**Arabidopsis thaliana AAA-ATPase At5g17760 (At5g17760) [Q9FN75]**

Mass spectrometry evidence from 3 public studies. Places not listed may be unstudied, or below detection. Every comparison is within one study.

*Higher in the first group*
ciaf1-1 mutant vs wild type Col-0 [leaves of mature rosette of Arabidopsis thaliana]: 1.6-fold (n=2)

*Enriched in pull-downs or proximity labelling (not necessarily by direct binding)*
YFP-RH3 pull-down vs untransformed control, Pst DC3000 (HopZ1a) inoculated [anti-GFP pull-downs from leaves of adult Arabidopsis thaliana plants inoculated with Pseudomonas syringae pv. tomato DC3000 (HopZ1a)]: quantified only in RH3 HopZ1a (n=3)

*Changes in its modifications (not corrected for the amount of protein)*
K483 ubiquitination (K-ε-GG) (Q9FN75): dexamethasone (10 µM, 6 h, VND7 induction) vs mock, in VND7-VP16-GR line [10-day-old Arabidopsis thaliana seedlings]: 2.1-fold lower (n=4)